Transmembrane protein (At5g03460) in Arabidopsis thaliana

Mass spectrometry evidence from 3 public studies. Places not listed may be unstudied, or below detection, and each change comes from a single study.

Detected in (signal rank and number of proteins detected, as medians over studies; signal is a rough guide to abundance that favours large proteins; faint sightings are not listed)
• whole plant  no. 4600 of 10000 (1 study)
• seed  no. 5200 of 7800 (1 study)

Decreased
• carbon starvation vs control with carbon, in atg8 nine-gene mutant — Arabidopsis thaliana plants — quantified only in atg8 control (n=4)